Title: Drosophila melanogaster Small ribosomal subunit protein uS2 (sta)

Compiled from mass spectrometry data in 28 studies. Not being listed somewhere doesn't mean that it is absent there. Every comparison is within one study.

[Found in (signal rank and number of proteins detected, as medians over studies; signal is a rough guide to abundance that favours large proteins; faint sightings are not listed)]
- testis [rank 71 of 5700 (1 study)]
- S2R+ cells [rank 76 of 4200 (1 study)]
- S2 cells [rank 58 of 1400 (1 study)]
- prepupa [rank 200 of 6900 (1 study)]
- S2 cells (Drosophila melanogaster with Cricket paralysis virus) [rank 68 of 750 (2 studies, 56 to 81)]
- embryo [rank 100 of 1600 (1 study)]
- larva [rank 190 of 5100 (2 studies, 130 to 250)]
- midgut [rank 100 of 1400 (3 studies, 78 to 130)]
- trachea [rank 80 of 700 (1 study)]
- flight muscle [rank 160 of 2200 (1 study)]
- head [rank 290 of 4600 (4 studies, 220 to 510)]
- whole body [rank 260 of 2500 (4 studies, 19 to 510)]
- male accessory gland [rank 200 of 1500 (1 study)]
- preblastoderm embryo extract [rank 310 of 2500 (1 study)]
- female reproductive tract [rank 340 of 1700 (1 study)]

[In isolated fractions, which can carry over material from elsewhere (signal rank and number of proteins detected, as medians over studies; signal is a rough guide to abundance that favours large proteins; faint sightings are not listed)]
- embryo, nucleus [rank 21 of 3600 (1 study)]
- S2 cells, lipid droplets [rank 48 of 4100 (1 study)]
- L2-4 cells, cytoplasm [rank 99 of 3300 (1 study)]
- Kc167 cells, nucleus [rank 100 of 3600 (1 study)]
- L2-4 cells, membranes [rank 120 of 3900 (1 study)]
- L2-4 cells, soluble nuclear extract [rank 140 of 3800 (1 study)]
- L2-4 cells, chromatin [rank 140 of 3400 (1 study)]
- brain, mitochondria [rank 160 of 2000 (1 study)]
- L2-4 cells, final pellet [rank 220 of 3300 (1 study)]
- embryo, nuclear matrix [rank 140 of 1300 (1 study)]

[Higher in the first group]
- P. entomophila infection (16 h) vs uninfected [dissected guts of adult male Drosophila melanogaster]: 1.8× (n=5)
- P. entomophila infection (16 h) vs uninfected [dissected guts of adult female Drosophila melanogaster]: 2× (n=5)

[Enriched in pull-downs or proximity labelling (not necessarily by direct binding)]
- GFP-Muskelin pull-down vs non-transgenic control pull-down [anti-GFP pull-downs from 0-2 hour old Drosophila melanogaster embryos]: quantified only in GFP-Muskelin (n=2)